**pths (ATP-dependent RNA helicase DDX47) in Drosophila melanogaster**

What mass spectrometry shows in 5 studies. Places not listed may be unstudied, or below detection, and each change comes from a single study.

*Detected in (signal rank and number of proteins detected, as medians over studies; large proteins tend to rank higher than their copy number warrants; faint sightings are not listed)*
S2R+ cells: no. 1500 of 4200 (1 study)

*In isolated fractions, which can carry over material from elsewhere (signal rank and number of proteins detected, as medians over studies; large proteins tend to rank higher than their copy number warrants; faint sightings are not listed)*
L2-4 cells, final pellet: no. 320 of 3300 (1 study)
embryo, nucleus: no. 760 of 3600 (1 study)

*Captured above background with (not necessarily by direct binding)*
anti-protein A pull-downs from cryo-milled Drosophila melanogaster embryos | NTAP-Ph pull-down vs mock pull-down | 7.1x (n=3)
oligo-dT polyA+ RNA pull-downs from Drosophila S2 cells | formaldehyde crosslinked vs non-crosslinked | 4.8x (n=3)